Homo sapiens DKFZp686N02209 – Uncharacterized protein DKFZp686N02209

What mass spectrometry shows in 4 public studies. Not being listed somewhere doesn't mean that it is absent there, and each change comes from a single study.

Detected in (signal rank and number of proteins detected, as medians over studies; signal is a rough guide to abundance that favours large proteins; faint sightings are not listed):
- kidney perfusate | rank 2 of 310 (1 study)
- intervertebral disc | rank 940 of 1400 (1 study)
- HEL cells | rank 2200 of 5500 (1 study)

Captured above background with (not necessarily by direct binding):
- TLR7 probe vs IgG control, in streptavidin pull-downs of cell-surface proximity-labelled human MEL562 melanoma cells: 13× (n=3)